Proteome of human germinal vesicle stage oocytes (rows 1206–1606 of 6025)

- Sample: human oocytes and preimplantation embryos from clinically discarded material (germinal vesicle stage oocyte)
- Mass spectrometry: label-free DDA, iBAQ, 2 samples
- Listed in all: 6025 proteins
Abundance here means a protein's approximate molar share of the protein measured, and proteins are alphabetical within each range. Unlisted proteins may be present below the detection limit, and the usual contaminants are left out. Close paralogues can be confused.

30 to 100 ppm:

| Symbol | Accession |
| --- | --- |
| ADSS2 | P30520 |
| AIMP1 | Q12904 |
| ALDH1A2 | O94788 |
| AMN1 | Q8IY45 |
| ANKEF1 | Q9NU02 |
| ARF4 | P18085 |
| ARHGEF7 | Q14155 |
| ASL | P04424 |
| ATP2C1 | P98194 |
| ATP5F1EP2/ATP5F1E | Q5VTU8 |
| ATP6V1F | Q16864 |
| B3GLCT | Q6Y288 |
| BAG6 | P46379 |
| BLMH | Q13867 |
| BSG | P35613 |
| CASC3 | O15234 |
| CCDC50 | Q8IVM0 |
| CD151 | P48509 |
| CENPN | Q96H22 |
| CGN | Q9P2M7 |
| CHID1 | Q9BWS9 |
| CIAO2B | Q9Y3D0 |
| CNBP | P62633 |
| CNRIP1 | Q96F85 |
| COMMD3 | Q9UBI1 |
| CREB1 | P16220 |
| CROCC | Q5TZA2 |
| CSDE1 | O75534 |
| CUL3 | Q13618 |
| CWC15 | Q9P013 |
| CYP20A1 | Q6UW02 |
| DARS1 | P14868 |
| DCTN1 | Q14203 |
| DCUN1D1 | Q96GG9 |
| DDX19B | Q9UMR2 |
| DDX5 | P17844 |
| DFFA | O00273 |
| DNPEP | Q9ULA0 |
| DPY30 | Q9C005 |
| DPYSL5 | Q9BPU6 |
| DTD1 | Q8TEA8 |
| EHD1 | Q9H4M9 |
| EIF2A | Q9BY44 |
| EIF2S3/EIF2S3B | P41091 |
| EIF3B | P55884 |
| EIF3L | Q9Y262 |
| EIF4B | P23588 |
| EIF4G2 | P78344 |
| EPB41L2 | O43491 |
| ESRP1 | Q6NXG1 |
| ESRP2 | Q9H6T0 |
| FAF2 | Q96CS3 |
| FAM114A2 | Q9NRY5 |
| FAM3C | Q92520 |
| FAT3 | Q8TDW7 |
| FBXO10 | Q9UK96 |
| FCSK | Q8N0W3 |
| FDFT1 | P37268 |
| FHL3 | Q13643 |
| G3BP2 | Q9UN86 |
| GCLC | P48506 |
| GET4 | Q7L5D6 |
| GFM1 | Q96RP9 |
| GLB1 | P16278 |
| GLOD4 | Q9HC38 |
| GLRX3 | O76003 |
| GM2A | P17900 |
| GMEB1 | Q9Y692 |
| GMFB | P60983 |
| GNAI2 | P04899 |
| GPAA1 | O43292 |
| GRIP1 | Q9Y3R0 |
| GSDME | O60443 |
| HAT1 | O14929 |
| HBS1L | Q9Y450 |
| HEXB | P07686 |
| HIGD2A | Q9BW72 |
| HMGA1 | P17096 |
| HMGB1/HMGB1P1 | P09429 |
| HNRNPH1 | P31943 |
| HNRNPK | P61978 |
| IARS1 | P41252 |
| IQSEC1 | Q6DN90 |
| KDM1B | Q8NB78 |
| KGD4 | P82909 |
| KRAS | P01116 |
| LACTB2 | Q53H82 |
| LAMTOR4 | Q0VGL1 |
| LASP1 | Q14847 |
| LGALS3BP | Q08380 |
| LHPP | Q9H008 |
| LSM8 | O95777 |
| LYPLA2 | O95372 |
| MARS1 | P56192 |
| MAT2B | Q9NZL9 |
| MCM5 | P33992 |
| MDC1 | Q14676 |
| MGME1 | Q9BQP7 |
| MGST1 | P10620 |
| MIX23 | Q4VC31 |
| MPDU1 | O75352 |
| MRPL20 | Q9BYC9 |
| MRPL42 | Q9Y6G3 |
| MRPL47 | Q9HD33 |
| MT-ATP8 | P03928 |
| MTX1 | Q13505 |
| MTX2 | O75431 |
| NAA10 | P41227 |
| NAGK | Q9UJ70 |
| NAPG | Q99747 |
| NCAPD2 | Q15021 |
| NCL | P19338 |
| NDRG1 | Q92597 |
| NDUFA8 | P51970 |
| NDUFAF4 | Q9P032 |
| NDUFB4 | O95168 |
| NDUFS5 | O43920 |
| NDUFV1 | P49821 |
| NEXN | Q0ZGT2 |
| NIT1 | Q86X76 |
| NIT2 | Q9NQR4 |
| NLN | Q9BYT8 |
| NOMO2/NOMO3/NOMO1 | Q5JPE7 |
| NONO | Q15233 |
| NPC2 | P61916 |
| NR2C2AP | Q86WQ0 |
| NUCB2 | P80303 |
| NUDCD3 | Q8IVD9 |
| OOSP4A | A0A2R8YFL7 |
| PABPC1 | P11940 |
| PABPC4 | Q13310 |
| PAK1 | Q13153 |
| PCK2 | Q16822 |
| PCYOX1 | Q9UHG3 |
| PDF | Q9HBH1 |
| PDPR | Q8NCN5 |
| PDXP | Q96GD0 |
| PEA15 | Q15121 |
| PFDN1 | O60925 |
| PFDN6 | O15212 |
| PFKM | P08237 |
| PFKP | Q01813 |
| PGM3 | O95394 |
| PIK3R2 | O00459 |
| PIP4P1 | Q86T03 |
| PISD | Q9UG56 |
| PLAAT3 | P53816 |
| PLCG2 | P16885 |
| PLS3 | P13797 |
| PMVK | Q15126 |
| PNPO | Q9NVS9 |
| POLG2 | Q9UHN1 |
| POLR2I | P36954 |
| PPCS | Q9HAB8 |
| PPOX | P50336 |
| PRDX4 | Q13162 |
| PSMB1 | P20618 |
| PSMD8 | P48556 |
| PSME1 | Q06323 |
| PTRH2 | Q9Y3E5 |
| PUS1 | Q9Y606 |
| PYCR2 | Q96C36 |
| RAB30 | Q15771 |
| RAB3A | P20336 |
| RAD9A | Q99638 |
| RAE1 | P78406 |
| RANGAP1 | P46060 |
| RASA1 | P20936 |
| RBSN | Q9H1K0 |
| REM2 | Q8IYK8 |
| RIC8A | Q9NPQ8 |
| RIMOC1 | A6NDU8 |
| RNF7 | Q9UBF6 |
| RNPS1 | Q15287 |
| RPA3 | P35244 |
| RPL39P5/RPL39 | Q59GN2 |
| RPL5 | P46777 |
| RPS6KA1 | Q15418 |
| SCP2 | P22307 |
| SEC24C | P53992 |
| SEC61G | P60059 |
| SEC63 | Q9UGP8 |
| SENP8 | Q96LD8 |
| SEPTIN11 | Q9NVA2 |
| SERPINE2 | P07093 |
| SIRT5 | Q9NXA8 |
| SLC3A2 | P08195 |
| SLC9A6 | Q92581 |
| SNRPD2 | P62316 |
| SNRPF | P62306 |
| SNRPG/SNRPGP15 | P62308 |
| SNX30 | Q5VWJ9 |
| SRSF5 | Q13243 |
| SRSF6 | Q13247 |
| SSR4 | P51571 |
| STAMBP | O95630 |
| STX5 | Q13190 |
| SUB1 | P53999 |
| SUPV3L1 | Q8IYB8 |
| SURF4 | O15260 |
| SYNJ2 | O15056 |
| TACC3 | Q9Y6A5 |
| TFE3 | P19532 |
| TFG | Q92734 |
| TIMM50 | Q3ZCQ8 |
| TIMM9 | Q9Y5J7 |
| TIPRL | O75663 |
| TKFC | Q3LXA3 |
| TMEM41A | Q96HV5 |
| TMX1 | Q9H3N1 |
| TNPO1 | Q92973 |
| TOLLIP | Q9H0E2 |
| TOM1L1 | O75674 |
| TOMM40 | O96008 |
| TRAPPC4 | Q9Y296 |
| TRMT10C | Q7L0Y3 |
| TSEN34 | Q9BSV6 |
| TUBB3 | Q13509 |
| TXLNG | Q9NUQ3 |
| UBE2F | Q969M7 |
| UBE2Z | Q9H832 |
| UBLCP1 | Q8WVY7 |
| UHRF2 | Q96PU4 |
| UQCRB | P14927 |
| URI1 | O94763 |
| UROD | P06132 |
| USP11 | P51784 |
| USP47 | Q96K76 |
| VCL | P18206 |
| VMA21 | Q3ZAQ7 |
| VPS25 | Q9BRG1 |
| ZBTB44 | Q8NCP5 |

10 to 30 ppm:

| Gene | Accession |
| --- | --- |
| ABCD3 | P28288 |
| ABCE1 | P61221 |
| ACSL1 | P33121 |
| ACSL3 | O95573 |
| ADPGK | Q9BRR6 |
| ADPRS | Q9NX46 |
| ALG5 | Q9Y673 |
| ANKRD50 | Q9ULJ7 |
| ANXA5 | P08758 |
| APOE | P02649 |
| ARHGEF19 | Q8IW93 |
| ARL15 | Q9NXU5 |
| ARPC5L | Q9BPX5 |
| ARPP19 | P56211 |
| ATP1A1 | P05023 |
| ATP1B3 | P54709 |
| BCHE | P06276 |
| CCNA2 | P20248 |
| CD9 | P21926 |
| CEP89 | Q96ST8 |
| CHMP3 | Q9Y3E7 |
| COL11A1 | P12107 |
| COX6C | P09669 |
| CUL4A | Q13619 |
| DBF4 | Q9UBU7 |
| DHX29 | Q7Z478 |
| DIMT1 | Q9UNQ2 |
| DIXDC1 | Q155Q3 |
| DMAC2L | Q99766 |
| DNAH17 | Q9UFH2 |
| DNAJA4 | Q8WW22 |
| DNLZ | Q5SXM8 |
| DNMT1 | P26358 |
| DRG1 | Q9Y295 |
| DTYMK | P23919 |
| DUSP28 | Q4G0W2 |
| DYNLT1 | P63172 |
| EFL1 | Q7Z2Z2 |
| EFNA5 | P52803 |
| EHHADH | Q08426 |
| EIF3C/EIF3CL | Q99613 |
| EIF3I | Q13347 |
| EIF6 | P56537 |
| ELAVL1 | Q15717 |
| ELMOD2 | Q8IZ81 |
| EPB41 | P11171 |
| FAM219B | Q5XKK7 |
| FLOT2 | Q14254 |
| FN3KRP | Q9HA64 |
| FXN | Q16595 |
| GEMIN2 | O14893 |
| GLRX5 | Q86SX6 |
| GLUD1 | P00367 |
| GOLGA2 | Q08379 |
| GPRASP3 | Q6PI77 |
| GRPEL2 | Q8TAA5 |
| HDGFL3 | Q9Y3E1 |
| HDHD3 | Q9BSH5 |
| HNRNPA0 | Q13151 |
| HNRNPD | Q14103 |
| HSPA2 | P54652 |
| HSPBP1 | Q9NZL4 |
| ISCA2 | Q86U28 |
| IST1 | P53990 |
| KARS1 | Q15046 |
| KDM8 | Q8N371 |
| KLHDC7A | Q5VTJ3 |
| KPNA2 | P52292 |
| LDHB | P07195 |
| LIN37 | Q96GY3 |
| MAPRE3 | Q9UPY8 |
| MAT2A | P31153 |
| MCAT | Q8IVS2 |
| MINPP1 | Q9UNW1 |
| MRPL27 | Q9P0M9 |
| MTAP | Q13126 |
| MTMR14 | Q8NCE2 |
| NCK2 | O43639 |
| NDUFA9 | Q16795 |
| NDUFB10 | O96000 |
| NDUFB3 | O43676 |
| NDUFS1 | P28331 |
| NDUFS8 | O00217 |
| NEFM | P07197 |
| NFS1 | Q9Y697 |
| NOTCH3 | Q9UM47 |
| NPHP3 | Q7Z494 |
| NT5DC3 | Q86UY8 |
| NUDT3 | O95989 |
| NUFIP2 | Q7Z417 |
| OGFOD1 | Q8N543 |
| ORC2 | Q13416 |
| OXR1 | Q8N573 |
| PABPC4L | P0CB38 |
| PAOX | Q6QHF9 |
| PARP1 | P09874 |
| PC | P11498 |
| PCYOX1L | Q8NBM8 |
| PDGFRB | P09619 |
| PMS1 | P54277 |
| POR | P16435 |
| PPIH | O43447 |
| PPM1B | O75688 |
| PPP2R2A | P63151 |
| PRMT5 | O14744 |
| PRRC1 | Q96M27 |
| PSMF1 | Q92530 |
| PTK2 | Q05397 |
| PYM1 | Q9BRP8 |
| RAB14 | P61106 |
| RABAC1 | Q9UI14 |
| RARS2 | Q5T160 |
| RBKS | Q9H477 |
| RBM26 | Q5T8P6 |
| REEP5 | Q00765 |
| RNASET2 | O00584 |
| RNLS | Q5VYX0 |
| RPS24 | P62847 |
| RRP8 | O43159 |
| RTN1 | Q16799 |
| RTN4IP1 | Q8WWV3 |
| SCAMP2 | O15127 |
| SEC16A | O15027 |
| SEC61B | P60468 |
| SERPINF1 | P36955 |
| SESN3 | P58005 |
| SGO2 | Q562F6 |
| SHTN1 | A0MZ66 |
| SIK3 | Q9Y2K2 |
| SKIC2 | Q15477 |
| SND1 | Q7KZF4 |
| SNF8 | Q96H20 |
| SNX2 | O60749 |
| SNX5 | Q9Y5X3 |
| SPCS3 | P61009 |
| SPG7 | Q9UQ90 |
| SRCIN1 | Q9C0H9 |
| SRP68 | Q9UHB9 |
| SRP9 | P49458 |
| STK26 | Q9P289 |
| STT3B | Q8TCJ2 |
| STX18 | Q9P2W9 |
| STX4 | Q12846 |
| TAGLN | Q01995 |
| TCOF1 | Q13428 |
| TLR2 | O60603 |
| TOP1 | P11387 |
| TPP1 | O14773 |
| TRAPPC1 | Q9Y5R8 |
| TRAPPC2L | Q9UL33 |
| TRIM71 | Q2Q1W2 |
| UBE2G2 | P60604 |
| UBE2V1 | Q13404 |
| UBR1 | Q8IWV7 |
| UFSP2 | Q9NUQ7 |
| UQCRFS1/UQCRFS1P1 | P47985 |
| UQCRQ | O14949 |
| VKORC1L1 | Q8N0U8 |
| VPS45 | Q9NRW7 |
| WDCP | Q9H6R7 |
| WDR41 | Q9HAD4 |
| WDR44 | Q5JSH3 |
| WDR54 | Q9H977 |
| WDR77 | Q9BQA1 |
| WFDC2 | Q14508 |
| XRCC6 | P12956 |
| ZFAND5 | O76080 |
| ZNF518B | Q9C0D4 |
| ZNG1A/ZNG1B | Q9BRT8 |